## dnajb6a (DnaJ heat shock protein family (Hsp40) member B6a) in Danio rerio

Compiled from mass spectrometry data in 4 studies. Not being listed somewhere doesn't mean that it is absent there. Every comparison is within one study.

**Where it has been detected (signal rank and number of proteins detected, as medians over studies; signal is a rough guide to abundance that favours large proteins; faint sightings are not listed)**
• sperm: no. 1900 of 4700 (1 study)
• ventricle: no. 2200 of 5000 (1 study)
• atrium: no. 2700 of 5300 (1 study)
• PAC2 cells: no. 3000 of 6400 (1 study)
• larval trunk: no. 4600 of 6800 (1 study)